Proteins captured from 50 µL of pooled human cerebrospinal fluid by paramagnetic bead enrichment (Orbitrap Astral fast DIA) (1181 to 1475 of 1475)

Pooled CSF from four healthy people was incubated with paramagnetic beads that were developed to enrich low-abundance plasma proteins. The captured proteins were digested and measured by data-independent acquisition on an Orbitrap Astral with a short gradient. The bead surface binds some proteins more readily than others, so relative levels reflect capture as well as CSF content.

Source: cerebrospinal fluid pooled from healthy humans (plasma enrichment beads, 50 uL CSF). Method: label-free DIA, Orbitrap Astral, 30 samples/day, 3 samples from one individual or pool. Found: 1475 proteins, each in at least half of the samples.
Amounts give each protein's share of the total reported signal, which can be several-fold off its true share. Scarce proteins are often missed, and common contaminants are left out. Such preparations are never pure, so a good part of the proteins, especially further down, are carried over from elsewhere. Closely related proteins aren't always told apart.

MBL2 (Mannose-binding protein C): 9.8 ppm, annotated in: secreted; LPA (Apolipoprotein(a)): 9.7 ppm; ITM2B (Integral membrane protein 2B): 9.7 ppm, annotated in: Golgi and cell membrane; FAIM2 (Protein lifeguard 2): 9.7 ppm, annotated in: cell membrane and membrane raft; RAB11A/RAB11B (Ras-related protein Rab-11A): 9.7 ppm, annotated in: cell membrane and endosome membrane; CPD (Carboxypeptidase D): 9.6 ppm, annotated in: cell membrane; COTL1 (Coactosin-like protein): 9.6 ppm, annotated in: cytoplasm and cytoskeleton; SUCO (SUN domain-containing ossification factor): 9.6 ppm, annotated in: rough endoplasmic reticulum membrane; AHCY (Adenosylhomocysteinase): 9.5 ppm, annotated in: cytoplasm and melanosome; GYG1 (Glycogenin-1): 9.5 ppm, annotated in: cytoplasm and nucleus; ADAM28 (Disintegrin and metalloproteinase domain-containing protein 28): 9.5 ppm, annotated in: cell membrane and secreted; FGFBP2 (Fibroblast growth factor-binding protein 2): 9.5 ppm, annotated in: secreted and extracellular space; MAPK1 (Mitogen-activated protein kinase 1): 9.5 ppm, annotated in: cytoplasm and cytoskeleton; YWHAQ (14-3-3 protein theta): 9.5 ppm, annotated in: cytoplasm; BLMH (Bleomycin hydrolase): 9.5 ppm, annotated in: cytoplasm and cytoplasmic granule; SERPINA7 (Thyroxine-binding globulin): 9.5 ppm, annotated in: secreted; FBP1 (Fructose-1,6-bisphosphatase 1): 9.4 ppm; ADH1B (All-trans-retinol dehydrogenase [NAD(+)] ADH1B): 9.4 ppm, annotated in: cytoplasm; SCUBE2 (Signal peptide, CUB and EGF-like domain-containing protein 2): 9.4 ppm, annotated in: secreted and cell surface; LOX (Protein-lysine 6-oxidase): 9.3 ppm, annotated in: secreted and extracellular space; TNN (Tenascin-N): 9.3 ppm, annotated in: secreted and extracellular space; NT5E (5'-nucleotidase): 9.3 ppm, annotated in: cell membrane; MARCKSL1 (MARCKS-related protein): 9.2 ppm, annotated in: cytoplasm and cytoskeleton; FRRS1L (DOMON domain-containing protein FRRS1L): 9.2 ppm, annotated in: cell membrane and synapse; DCBLD2 (Discoidin, CUB and LCCL domain-containing protein 2): 9.2 ppm, annotated in: membrane; MUC16 (Mucin-16): 9.1 ppm, seen in 2 of 3, annotated in: cell membrane and secreted; JAM2 (Junctional adhesion molecule B): 9.1 ppm, annotated in: cell membrane and cell junction; SEMA3D (Semaphorin-3D): 9.1 ppm, annotated in: secreted; LOXL1 (Lysyl oxidase homolog 1): 9.1 ppm, annotated in: secreted and extracellular space; FUT8 (Alpha-(1,6)-fucosyltransferase): 9.1 ppm, annotated in: Golgi.
LRRC4C (Leucine-rich repeat-containing protein 4C): 9 ppm, annotated in: postsynaptic cell membrane; SERPINA6 (Corticosteroid-binding globulin): 9 ppm, annotated in: secreted; ST3GAL4 (CMP-N-acetylneuraminate-beta-galactosamide-alpha-2,3-sialyltransferase 4): 9 ppm, annotated in: Golgi and secreted; ZG16B (Pancreatic adenocarcinoma up-regulated factor): 8.9 ppm, seen in 2 of 3, annotated in: secreted and cytoplasm; PLXNA4 (Plexin-A4): 8.9 ppm, annotated in: cell membrane; GREM1 (Gremlin-1): 8.9 ppm, seen in 2 of 3, annotated in: secreted; CETP (Cholesteryl ester transfer protein): 8.8 ppm, seen in 2 of 3, annotated in: secreted; PLXNB3 (Plexin-B3): 8.8 ppm, annotated in: cell membrane; DDRGK1 (DDRGK domain-containing protein 1): 8.8 ppm, annotated in: endoplasmic reticulum; PVR (Poliovirus receptor): 8.7 ppm, annotated in: cell membrane and secreted; CDH8 (Cadherin-8): 8.7 ppm, annotated in: cell membrane; MNDA (Myeloid cell nuclear differentiation antigen): 8.7 ppm, seen in 2 of 3, annotated in: nucleus and cytoplasm; GLDN (Gliomedin): 8.7 ppm, annotated in: cell membrane and cell projection; PTPRU (Receptor-type tyrosine-protein phosphatase U): 8.6 ppm, annotated in: cell junction and cell membrane; SIGLEC5/SIGLEC14 (Sialic acid-binding Ig-like lectin 5): 8.6 ppm, annotated in: membrane; B3GNT8 (UDP-GlcNAc:betaGal beta-1,3-N-acetylglucosaminyltransferase 8): 8.6 ppm, annotated in: Golgi; RAB4B (Ras-related protein Rab-4B): 8.6 ppm, annotated in: cell membrane and early endosome membrane; ATP5F1B (ATP synthase F(1) complex subunit beta, mitochondrial): 8.6 ppm, annotated in: mitochondrion; PRL (Prolactin): 8.6 ppm, annotated in: secreted; ABAT (4-aminobutyrate aminotransferase, mitochondrial): 8.6 ppm, annotated in: mitochondrion; UBE2L3 (Ubiquitin-conjugating enzyme E2 L3): 8.5 ppm, annotated in: nucleus and cytoplasm; PDGFD (Platelet-derived growth factor D): 8.5 ppm, annotated in: secreted; SERPINB9 (Serpin B9): 8.4 ppm, annotated in: cytoplasm; HSPD1 (60 kDa heat shock protein, mitochondrial): 8.4 ppm, annotated in: mitochondrion; MRC2 (C-type mannose receptor 2): 8.3 ppm, annotated in: membrane; EIF4A2 (Eukaryotic initiation factor 4A-II): 8.2 ppm; ULBP2 (UL16-binding protein 2): 8.2 ppm, annotated in: cell membrane and endoplasmic reticulum; CTSZ (Cathepsin Z): 8.1 ppm, annotated in: lysosome; SPINT2 (Kunitz-type protease inhibitor 2): 8 ppm, annotated in: cell membrane and cytoplasm; ATP5F1A (ATP synthase F(1) complex subunit alpha, mitochondrial): 8 ppm, annotated in: mitochondrion and cell membrane.
S100B (Protein S100-B): 8 ppm, annotated in: cytoplasm and nucleus; DCHS1 (Protocadherin-16): 8 ppm, annotated in: cell membrane; IGFBP1 (Insulin-like growth factor-binding protein 1): 8 ppm, seen in 2 of 3, annotated in: secreted; RECK (Reversion-inducing cysteine-rich protein with Kazal motifs): 8 ppm, annotated in: cell membrane; MANSC1 (MANSC domain-containing protein 1): 8 ppm, annotated in: membrane; HNRNPA1/HNRNPA1L2 (Heterogeneous nuclear ribonucleoprotein A1): 7.9 ppm, annotated in: nucleus and cytoplasm; PI16 (Peptidase inhibitor 16): 7.7 ppm, seen in 2 of 3, annotated in: secreted; NAXD (ATP-dependent (S)-NAD(P)H-hydrate dehydratase): 7.7 ppm, annotated in: mitochondrion; LRFN2 (Leucine-rich repeat and fibronectin type-III domain-containing protein 2): 7.7 ppm, annotated in: membrane and synapse; PDGFRB (Platelet-derived growth factor receptor beta): 7.7 ppm, annotated in: cell membrane and cytoplasmic vesicle; FAT3 (Protocadherin Fat 3): 7.6 ppm, annotated in: membrane; LEFTY2 (Left-right determination factor 2): 7.6 ppm, annotated in: secreted; STX1B (Syntaxin-1B): 7.6 ppm, annotated in: membrane and nucleus; AARS1 (Alanine--tRNA ligase, cytoplasmic): 7.6 ppm, annotated in: cytoplasm and nucleus; DYNC1I2 (Cytoplasmic dynein 1 intermediate chain 2): 7.6 ppm, annotated in: cytoplasm and cytoskeleton; HPD (4-hydroxyphenylpyruvate dioxygenase): 7.5 ppm, annotated in: cytoplasm and endoplasmic reticulum; CSF2RA (Granulocyte-macrophage colony-stimulating factor receptor subunit alpha): 7.5 ppm, annotated in: cell membrane and secreted; MAMDC2 (MAM domain-containing protein 2): 7.5 ppm, annotated in: secreted and extracellular space; EXTL3 (Exostosin-like 3): 7.5 ppm, annotated in: endoplasmic reticulum and Golgi; ACTR3 (Actin-related protein 3): 7.5 ppm, annotated in: cytoplasm and cytoskeleton; SPTBN1 (Spectrin beta chain, non-erythrocytic 1): 7.3 ppm, seen in 2 of 3, annotated in: cytoplasm and cytoskeleton; SARAF (Store-operated calcium entry-associated regulatory factor): 7.3 ppm, annotated in: endoplasmic reticulum; ASRGL1 (Isoaspartyl peptidase/L-asparaginase): 7.3 ppm, annotated in: cytoplasm; ATP1A3 (Sodium/potassium-transporting ATPase subunit alpha-3): 7.3 ppm, seen in 2 of 3, annotated in: cell membrane; LNPEP (Leucyl-cystinyl aminopeptidase): 7.2 ppm, annotated in: cell membrane and secreted; FGL1 (Fibrinogen-like protein 1): 7.2 ppm, annotated in: secreted; HNRNPA2B1 (Heterogeneous nuclear ribonucleoproteins A2/B1): 7.2 ppm, annotated in: nucleus and nucleoplasm; TLN1 (Talin-1): 7.1 ppm, annotated in: cell projection and ruffle membrane; ANTXR1 (Anthrax toxin receptor 1): 7.1 ppm, seen in 2 of 3, annotated in: cell membrane and cell projection; PGM2 (Phosphopentomutase): 7.1 ppm, annotated in: cytoplasm and cytosol.
PAPPA2 (Pappalysin-2): 7.1 ppm, annotated in: secreted; CD47 (Leukocyte surface antigen CD47): 7.1 ppm, annotated in: cell membrane; BRINP1 (BMP/retinoic acid-inducible neural-specific protein 1): 7.1 ppm, annotated in: cytoplasm; SMPD1 (Sphingomyelin phosphodiesterase): 7 ppm, annotated in: lysosome and lipid droplet; ASL (Argininosuccinate lyase): 6.9 ppm; B4GALT4 (Beta-1,4-galactosyltransferase 4): 6.9 ppm, annotated in: Golgi and secreted; ST8SIA4 (CMP-N-acetylneuraminate-poly-alpha-2,8-sialyltransferase): 6.9 ppm, annotated in: Golgi and secreted; PPP1R7 (Protein phosphatase 1 regulatory subunit 7): 6.9 ppm, annotated in: nucleus; ASTN1 (Astrotactin-1): 6.9 ppm, annotated in: cell membrane and perikaryon; CDH18 (Cadherin-18): 6.9 ppm, annotated in: cell membrane; PSMA3 (Proteasome subunit alpha type-3): 6.9 ppm, annotated in: cytoplasm and nucleus; PSME1 (Proteasome activator complex subunit 1): 6.8 ppm; DSC2 (Desmocollin-2): 6.8 ppm, seen in 2 of 3, annotated in: cell membrane and cell junction; DNAJB9 (DnaJ homolog subfamily B member 9): 6.8 ppm, annotated in: endoplasmic reticulum; GLIPR2 (Golgi-associated plant pathogenesis-related protein 1): 6.7 ppm, annotated in: Golgi; FAM171A1 (Protein FAM171A1): 6.7 ppm, annotated in: cell membrane; PSMA5 (Proteasome subunit alpha type-5): 6.6 ppm, annotated in: cytoplasm and nucleus; PZP (Pregnancy zone protein): 6.6 ppm, annotated in: secreted; FZD8 (Frizzled-8): 6.6 ppm, seen in 2 of 3, annotated in: membrane and Golgi; CLIC6 (Chloride intracellular channel protein 6): 6.5 ppm, annotated in: cytoplasm and cell membrane; PDLIM7 (PDZ and LIM domain protein 7): 6.5 ppm, seen in 2 of 3, annotated in: cytoplasm and cytoskeleton; COLEC10 (Collectin-10): 6.5 ppm, annotated in: secreted and Golgi; ANGPTL4 (Angiopoietin-related protein 4): 6.4 ppm, annotated in: secreted and extracellular space; MMP3 (Stromelysin-1): 6.3 ppm, annotated in: secreted and extracellular space; RAB5C (Ras-related protein Rab-5C): 6.3 ppm, annotated in: cell membrane and early endosome membrane; SUMF1 (Formylglycine-generating enzyme): 6.3 ppm, annotated in: endoplasmic reticulum; HLA-A (HLA class I histocompatibility antigen, A alpha chain): 6.2 ppm, annotated in: cell membrane and endoplasmic reticulum; LINGO2 (Leucine-rich repeat and immunoglobulin-like domain-containing nogo receptor-interacting protein 2): 6.2 ppm, seen in 2 of 3, annotated in: membrane; TOR1B (Torsin-1B): 6.2 ppm, annotated in: endoplasmic reticulum and nucleus; ARPC2 (Actin-related protein 2/3 complex subunit 2): 6.2 ppm, seen in 2 of 3, annotated in: cytoplasm and cytoskeleton.
SLIT3 (Slit homolog 3 protein): 6.2 ppm, annotated in: secreted; LAP3 (Cytosol aminopeptidase): 6.1 ppm, annotated in: cytoplasm; ANXA6 (Annexin A6): 6.1 ppm, annotated in: cytoplasm and melanosome; SNCB (Beta-synuclein): 6.1 ppm, annotated in: cytoplasm; FABP3 (Fatty acid-binding protein, heart): 6.1 ppm, annotated in: cytoplasm; EXTL1 (Exostosin-like 1): 6 ppm, annotated in: endoplasmic reticulum; LRFN5 (Leucine-rich repeat and fibronectin type-III domain-containing protein 5): 6 ppm, annotated in: membrane; MMP24 (Matrix metalloproteinase-24): 6 ppm, annotated in: cell membrane and Golgi; SEMA3E (Semaphorin-3E): 5.9 ppm, seen in 2 of 3, annotated in: secreted; ACO2 (Aconitate hydratase, mitochondrial): 5.9 ppm, seen in 2 of 3, annotated in: mitochondrion; NME2 (Nucleoside diphosphate kinase B): 5.9 ppm, annotated in: cytoplasm and cell projection; TOLLIP (Toll-interacting protein): 5.9 ppm, annotated in: cytoplasm and endosome; MGAT4B (Alpha-1,3-mannosyl-glycoprotein 4-beta-N-acetylglucosaminyltransferase B): 5.9 ppm, annotated in: Golgi; WNT4 (Protein Wnt-4): 5.9 ppm, annotated in: secreted and extracellular space; PSMA1 (Proteasome subunit alpha type-1): 5.9 ppm, seen in 2 of 3, annotated in: cytoplasm and nucleus; MENT (Protein MENT): 5.9 ppm, annotated in: secreted; MAPT (Microtubule-associated protein tau): 5.9 ppm, seen in 2 of 3, annotated in: cytoplasm and cytosol; CD44 (CD44 antigen): 5.9 ppm, seen in 2 of 3, annotated in: cell membrane and cell projection; B4GALT3 (Beta-1,4-galactosyltransferase 3): 5.9 ppm, seen in 2 of 3, annotated in: Golgi; OS9 (Protein OS-9): 5.8 ppm, annotated in: endoplasmic reticulum; CDH22 (Cadherin-22): 5.8 ppm, annotated in: cell membrane; ITM2C (Integral membrane protein 2C): 5.7 ppm, seen in 2 of 3, annotated in: lysosome and cell membrane; PRRT2 (Proline-rich transmembrane protein 2): 5.7 ppm, annotated in: cell membrane and presynaptic cell membrane; RPH3A (Rabphilin-3A): 5.7 ppm, annotated in: cytoplasmic vesicle and secretory vesicle; OLFML2A (Olfactomedin-like protein 2A): 5.7 ppm, annotated in: secreted; NPY (Pro-neuropeptide Y): 5.7 ppm, annotated in: secreted and cytoplasmic vesicle; CNP (2',3'-cyclic-nucleotide 3'-phosphodiesterase): 5.6 ppm, annotated in: membrane and melanosome; PRDX4 (Peroxiredoxin-4): 5.6 ppm, annotated in: cytoplasm and endoplasmic reticulum; ARHGAP1 (Rho GTPase-activating protein 1): 5.5 ppm, annotated in: cytoplasm; MXRA5 (Matrix-remodeling-associated protein 5): 5.5 ppm, annotated in: secreted.
FAS (Tumor necrosis factor receptor superfamily member 6): 5.5 ppm, annotated in: cell membrane and membrane raft; ABHD14B (Putative protein-lysine deacylase ABHD14B): 5.5 ppm, annotated in: cytoplasm and nucleus; CFHR1 (Complement factor H-related protein 1): 5.5 ppm, seen in 2 of 3, annotated in: secreted; TINAGL1 (Tubulointerstitial nephritis antigen-like): 5.4 ppm, seen in 2 of 3, annotated in: secreted; GGCT (Gamma-glutamylcyclotransferase): 5.4 ppm; LTBP3 (Latent-transforming growth factor beta-binding protein 3): 5.4 ppm, seen in 2 of 3, annotated in: secreted and extracellular space; MESD (LRP chaperone MESD): 5.3 ppm, seen in 2 of 3, annotated in: endoplasmic reticulum; EEF1G (Elongation factor 1-gamma): 5.3 ppm; NDNF (Protein NDNF): 5.3 ppm, seen in 2 of 3, annotated in: secreted; SELENOM (Selenoprotein M): 5.3 ppm, annotated in: cytoplasm and perinuclear region; RAB2A (Ras-related protein Rab-2A): 5.3 ppm, annotated in: endoplasmic reticulum and melanosome; PCDHA6 (Protocadherin alpha-6): 5.3 ppm, annotated in: cell membrane and secreted; EIF5A (Eukaryotic translation initiation factor 5A-1): 5.3 ppm, annotated in: cytoplasm and nucleus; DSCAM (Cell adhesion molecule DSCAM): 5.3 ppm, seen in 2 of 3, annotated in: secreted and cell membrane; NOTUM (Palmitoleoyl-protein carboxylesterase NOTUM): 5.2 ppm, annotated in: secreted; LRRC17 (Leucine-rich repeat-containing protein 17): 5.2 ppm, annotated in: secreted and extracellular space; GOLIM4 (Golgi integral membrane protein 4): 5.2 ppm, annotated in: Golgi and endosome membrane; NTS (Neurotensin/neuromedin N): 5.2 ppm, seen in 2 of 3, annotated in: secreted and cytoplasmic vesicle; PPP5C (Serine/threonine-protein phosphatase 5): 5.2 ppm, annotated in: nucleus and cytoplasm; INHBB (Inhibin beta B chain): 5.2 ppm, annotated in: secreted; PSMB2 (Proteasome subunit beta type-2): 5.2 ppm, annotated in: cytoplasm and nucleus; CANX (Calnexin): 5.1 ppm, annotated in: endoplasmic reticulum and mitochondrion; CNTNAP5 (Contactin-associated protein-like 5): 5 ppm, seen in 2 of 3, annotated in: membrane; PAK1 (Serine/threonine-protein kinase PAK 1): 4.9 ppm, seen in 2 of 3, annotated in: cytoplasm and cell junction; DRAXIN (Draxin): 4.9 ppm, annotated in: secreted; FAM177A1 (Protein FAM177A1): 4.9 ppm; VAPB (Vesicle-associated membrane protein-associated protein B/C): 4.9 ppm, annotated in: endoplasmic reticulum; ITGBL1 (Integrin beta-like protein 1): 4.9 ppm, seen in 2 of 3, annotated in: secreted; TXNRD2 (Thioredoxin reductase 2, mitochondrial): 4.9 ppm, annotated in: mitochondrion; PECAM1 (Platelet endothelial cell adhesion molecule): 4.8 ppm, annotated in: cell membrane and membrane raft.
PLOD2 (Procollagen-lysine,2-oxoglutarate 5-dioxygenase 2): 4.8 ppm, annotated in: rough endoplasmic reticulum membrane; PYCARD (Apoptosis-associated speck-like protein containing a CARD): 4.8 ppm, annotated in: cytoplasm and inflammasome; NPM1 (Nucleophosmin): 4.8 ppm, annotated in: nucleus and nucleolus; ACTN1 (Alpha-actinin-1): 4.8 ppm, annotated in: cytoplasm and cytoskeleton; NCL (Nucleolin): 4.8 ppm, annotated in: nucleus and nucleolus; VCP (Transitional endoplasmic reticulum ATPase): 4.7 ppm, annotated in: cytoplasm and cytosol; ARPC1B (Actin-related protein 2/3 complex subunit 1B): 4.7 ppm, annotated in: cytoplasm and cytoskeleton; ASTN2 (Astrotactin-2): 4.6 ppm, seen in 2 of 3, annotated in: membrane and perikaryon; GFRA3 (GDNF family receptor alpha-3): 4.6 ppm, annotated in: cell membrane; HNRNPC (Heterogeneous nuclear ribonucleoproteins C1/C2): 4.6 ppm, annotated in: nucleus; KLK10 (Kallikrein-10): 4.5 ppm, annotated in: secreted; SEMA4G (Semaphorin-4G): 4.5 ppm, annotated in: cell membrane; PON2 (Serum paraoxonase/arylesterase 2): 4.5 ppm, seen in 2 of 3, annotated in: membrane; CORO1C (Coronin-1C): 4.5 ppm, seen in 2 of 3, annotated in: cell membrane and cell projection; DSP (Desmoplakin): 4.4 ppm, seen in 2 of 3, annotated in: cell junction and desmosome; CHST12 (Carbohydrate sulfotransferase 12): 4.4 ppm, annotated in: Golgi; CAPN1 (Calpain-1 catalytic subunit): 4.3 ppm, annotated in: cytoplasm and cell membrane; HPCAL1/NCALD/HPCA (Hippocalcin-like protein 1): 4.3 ppm, seen in 2 of 3, annotated in: membrane; NTNG2 (Netrin-G2): 4.2 ppm, annotated in: cell membrane; NXPH1 (Neurexophilin-1): 4.2 ppm, seen in 2 of 3, annotated in: secreted; PLBD1 (Phospholipase B-like 1): 4.1 ppm, annotated in: lysosome; WSCD2 (Sialate:O-sulfotransferase 2): 4.1 ppm, seen in 2 of 3, annotated in: Golgi; CRLF1 (Cytokine receptor-like factor 1): 4.1 ppm, seen in 2 of 3, annotated in: secreted; ANXA7 (Annexin A7): 4.1 ppm; EFHD2 (EF-hand domain-containing protein D2): 4 ppm, seen in 2 of 3, annotated in: membrane raft; GASK1A (Golgi-associated kinase 1A): 4 ppm, annotated in: secreted and endoplasmic reticulum; BIN1 (Myc box-dependent-interacting protein 1): 4 ppm, annotated in: nucleus and cytoplasm; BMP7 (Bone morphogenetic protein 7): 4 ppm, seen in 2 of 3, annotated in: secreted; TMEM130 (Transmembrane protein 130): 4 ppm, annotated in: Golgi; FTL (Ferritin light chain): 4 ppm, seen in 2 of 3, annotated in: cytoplasmic vesicle and autophagosome.
KRT8 (Keratin, type II cytoskeletal 8): 4 ppm, seen in 2 of 3, annotated in: cytoplasm and nucleus; CACNA2D2 (Voltage-dependent calcium channel subunit alpha-2/delta-2): 3.9 ppm, annotated in: membrane; HNRNPD (Heterogeneous nuclear ribonucleoprotein D0): 3.9 ppm, seen in 2 of 3, annotated in: nucleus and cytoplasm; MGAT3 (Beta-1,4-mannosyl-glycoprotein 4-beta-N-acetylglucosaminyltransferase): 3.9 ppm, seen in 2 of 3, annotated in: Golgi; STAU1 (Double-stranded RNA-binding protein Staufen homolog 1): 3.9 ppm, annotated in: cytoplasm and rough endoplasmic reticulum; OLFM3 (Noelin-3): 3.9 ppm, seen in 2 of 3, annotated in: secreted and synapse; PTGFRN (Prostaglandin F2 receptor negative regulator): 3.8 ppm, seen in 2 of 3, annotated in: endoplasmic reticulum and Golgi; KDR (Vascular endothelial growth factor receptor 2): 3.8 ppm, annotated in: cell junction and endoplasmic reticulum; F7 (Coagulation factor VII): 3.8 ppm, seen in 2 of 3, annotated in: secreted; PTN (Pleiotrophin): 3.8 ppm, seen in 2 of 3, annotated in: secreted; ACP6 (Lysophosphatidic acid phosphatase type 6): 3.7 ppm, annotated in: mitochondrion; RNF11 (RING finger protein 11): 3.7 ppm, seen in 2 of 3, annotated in: early endosome and recycling endosome; HLA-DRA (HLA class II histocompatibility antigen, DR alpha chain): 3.7 ppm, annotated in: cell membrane and endoplasmic reticulum; CILP (Cartilage intermediate layer protein 1): 3.7 ppm, seen in 2 of 3, annotated in: secreted and extracellular space; CD8A (T-cell surface glycoprotein CD8 alpha chain): 3.6 ppm, annotated in: cell membrane and secreted; PDCD6 (Programmed cell death protein 6): 3.6 ppm, annotated in: endoplasmic reticulum and cytoplasmic vesicle; GRID2 (Glutamate receptor ionotropic, delta-2): 3.6 ppm, annotated in: postsynaptic cell membrane; STC1 (Stanniocalcin-1): 3.6 ppm, annotated in: secreted; CRYZ (Quinone oxidoreductase): 3.6 ppm, seen in 2 of 3, annotated in: cytoplasm; PRDX3 (Thioredoxin-dependent peroxide reductase, mitochondrial): 3.6 ppm, annotated in: mitochondrion and cytoplasm; GPT (Alanine aminotransferase 1): 3.5 ppm, seen in 2 of 3, annotated in: cytoplasm; TNFRSF11B (Tumor necrosis factor receptor superfamily member 11B): 3.5 ppm, annotated in: secreted; ERP29 (Endoplasmic reticulum resident protein 29): 3.5 ppm, seen in 2 of 3, annotated in: endoplasmic reticulum and melanosome; BAG3 (BAG family molecular chaperone regulator 3): 3.4 ppm, annotated in: nucleus and cytoplasm; PGP (Glycerol-3-phosphate phosphatase): 3.4 ppm; FCGR1A (High affinity immunoglobulin gamma Fc receptor I): 3.4 ppm, seen in 2 of 3, annotated in: cell membrane; CHPF (Chondroitin sulfate synthase 2): 3.4 ppm, seen in 2 of 3, annotated in: Golgi and cytoplasm; ANTXR2 (Anthrax toxin receptor 2): 3.3 ppm, seen in 2 of 3, annotated in: cell membrane and endoplasmic reticulum; NAPA (Alpha-soluble NSF attachment protein): 3.3 ppm, seen in 2 of 3, annotated in: cell membrane; IQGAP1 (Ras GTPase-activating-like protein IQGAP1): 3.3 ppm, annotated in: cell membrane and nucleus.
ST6GALNAC5 (Alpha-N-acetylgalactosaminide alpha-2,6-sialyltransferase 5): 3.3 ppm, seen in 2 of 3, annotated in: Golgi; NPTN (Neuroplastin): 3.2 ppm, seen in 2 of 3, annotated in: cell membrane and postsynaptic density; CD74 (HLA class II histocompatibility antigen gamma chain): 3.2 ppm, annotated in: cell membrane and endoplasmic reticulum; GRP (Gastrin-releasing peptide): 3.2 ppm, annotated in: secreted and cytoplasmic vesicle; PITHD1 (PITH domain-containing protein 1): 3.2 ppm, seen in 2 of 3, annotated in: cytoplasm; ADGRA3 (Adhesion G protein-coupled receptor A3): 3.2 ppm, seen in 2 of 3, annotated in: membrane; CAPZA2 (F-actin-capping protein subunit alpha-2): 3.2 ppm, seen in 2 of 3; LRRC57 (Leucine-rich repeat-containing protein 57): 3.1 ppm, seen in 2 of 3, annotated in: membrane; GSTM2 (Glutathione S-transferase Mu 2): 3.1 ppm, annotated in: cytoplasm; TNFRSF6B (Tumor necrosis factor receptor superfamily member 6B): 3.1 ppm, seen in 2 of 3, annotated in: secreted; HAPLN2 (Hyaluronan and proteoglycan link protein 2): 3.1 ppm, seen in 2 of 3, annotated in: secreted and extracellular space; PSMB5 (Proteasome subunit beta type-5): 3.1 ppm, seen in 2 of 3, annotated in: cytoplasm and nucleus; MELTF (Melanotransferrin): 3 ppm, seen in 2 of 3, annotated in: cell membrane; LRTM2 (Leucine-rich repeat and transmembrane domain-containing protein 2): 3 ppm, seen in 2 of 3, annotated in: membrane; CDH12 (Cadherin-12): 2.9 ppm, annotated in: cell membrane; ACO1 (Cytoplasmic aconitate hydratase): 2.9 ppm, annotated in: cytoplasm and cytosol; SNAP91 (Clathrin coat assembly protein AP180): 2.9 ppm, annotated in: cell membrane and membrane; NECTIN2 (Nectin-2): 2.9 ppm, seen in 2 of 3, annotated in: cell membrane; EGFR (Epidermal growth factor receptor): 2.8 ppm, seen in 2 of 3, annotated in: cell membrane and endoplasmic reticulum; STX1A (Syntaxin-1A): 2.8 ppm, seen in 2 of 3, annotated in: cytoplasmic vesicle and secretory vesicle; LRFN1 (Leucine-rich repeat and fibronectin type III domain-containing protein 1): 2.8 ppm, seen in 2 of 3, annotated in: membrane and synapse; GSTK1 (Glutathione S-transferase kappa 1): 2.8 ppm, seen in 2 of 3, annotated in: peroxisome; COL4A1 (Collagen alpha-1(IV) chain): 2.8 ppm, seen in 2 of 3, annotated in: secreted and extracellular space; GLCE (D-glucuronyl C5-epimerase): 2.7 ppm, seen in 2 of 3, annotated in: Golgi; SEMA5A (Semaphorin-5A): 2.7 ppm, annotated in: membrane; C1QL2 (Complement C1q-like protein 2): 2.7 ppm, seen in 2 of 3, annotated in: secreted; LGI3 (Leucine-rich repeat LGI family member 3): 2.7 ppm, seen in 2 of 3, annotated in: secreted and cytoplasmic vesicle; PITPNA (Phosphatidylinositol transfer protein alpha isoform): 2.6 ppm, seen in 2 of 3, annotated in: cytoplasm and nucleus; PPP2R1A (Serine/threonine-protein phosphatase 2A 65 kDa regulatory subunit A alpha isoform): 2.5 ppm, seen in 2 of 3, annotated in: cytoplasm and nucleus; MBTPS1 (Membrane-bound transcription factor site-1 protease): 2.5 ppm, seen in 2 of 3, annotated in: endoplasmic reticulum and Golgi.
PDGFRL (Platelet-derived growth factor receptor-like protein): 2.5 ppm, annotated in: secreted; COL5A3 (Collagen alpha-3(V) chain): 2.4 ppm, seen in 2 of 3, annotated in: secreted and extracellular space; BLVRB (Flavin reductase (NADPH)): 2.4 ppm, seen in 2 of 3, annotated in: cytoplasm; H6PD (GDH/6PGL endoplasmic bifunctional protein): 2.4 ppm, seen in 2 of 3, annotated in: endoplasmic reticulum; FBN2 (Fibrillin-2): 2.3 ppm, seen in 2 of 3, annotated in: secreted and extracellular space; DNAJA1 (DnaJ homolog subfamily A member 1): 2.3 ppm, seen in 2 of 3, annotated in: membrane and cytoplasm; LOXL3 (Lysyl oxidase homolog 3): 2.3 ppm, seen in 2 of 3, annotated in: secreted and extracellular space; SLC12A5 (Solute carrier family 12 member 5): 2.3 ppm, seen in 2 of 3, annotated in: cell membrane and cell projection; PRKAR1B (cAMP-dependent protein kinase type I-beta regulatory subunit): 2.2 ppm, seen in 2 of 3, annotated in: cell membrane; PLIN3 (Perilipin-3): 2.2 ppm, seen in 2 of 3, annotated in: lipid droplet and endosome membrane; CRYAB (Alpha-crystallin B chain): 2.1 ppm, annotated in: cytoplasm and nucleus; ACYP2 (Acylphosphatase-2): 2.1 ppm, seen in 2 of 3; LIFR (Leukemia inhibitory factor receptor): 2 ppm, seen in 2 of 3, annotated in: cell membrane and secreted; CREG1 (Protein CREG1): 1.9 ppm, annotated in: secreted; FAM20A (Pseudokinase FAM20A): 1.8 ppm, seen in 2 of 3, annotated in: secreted and Golgi; NDRG1 (Protein NDRG1): 1.8 ppm, seen in 2 of 3, annotated in: cytoplasm and cytosol; NEB (Nebulin): 1.7 ppm, seen in 2 of 3, annotated in: cytoplasm and myofibril; RNPEP (Aminopeptidase B): 1.6 ppm, seen in 2 of 3, annotated in: secreted; ANXA11 (Annexin A11): 1.4 ppm, seen in 2 of 3, annotated in: cytoplasm and melanosome; PLPBP (Pyridoxal phosphate homeostasis protein): 1.4 ppm, seen in 2 of 3; GRB2 (Growth factor receptor-bound protein 2): 1.4 ppm, seen in 2 of 3, annotated in: nucleus and cytoplasm; EHD1 (EH domain-containing protein 1): 1.3 ppm, seen in 2 of 3, annotated in: recycling endosome membrane and early endosome membrane; SARS1 (Serine--tRNA ligase, cytoplasmic): 1.2 ppm, seen in 2 of 3, annotated in: cytoplasm and nucleus; PCBP1 (Poly(rC)-binding protein 1): 1.2 ppm, seen in 2 of 3, annotated in: nucleus and cytoplasm; ROBO4 (Roundabout homolog 4): 0.9 ppm, seen in 2 of 3.